Title: Haloferax volcanii rps19, 30S ribosomal protein S19 [HVO_2560]

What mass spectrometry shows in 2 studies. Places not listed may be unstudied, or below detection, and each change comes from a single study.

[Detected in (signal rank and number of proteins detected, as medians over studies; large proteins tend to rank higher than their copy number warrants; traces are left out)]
- cultured cells | no. 72 of 2200 (1 study)

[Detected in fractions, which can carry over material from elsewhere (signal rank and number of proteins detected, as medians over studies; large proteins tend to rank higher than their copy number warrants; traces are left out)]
- cultured cells, membranes | no. 52 of 2200 (1 study)
- cultured cells, soluble fraction | no. 150 of 2200 (1 study)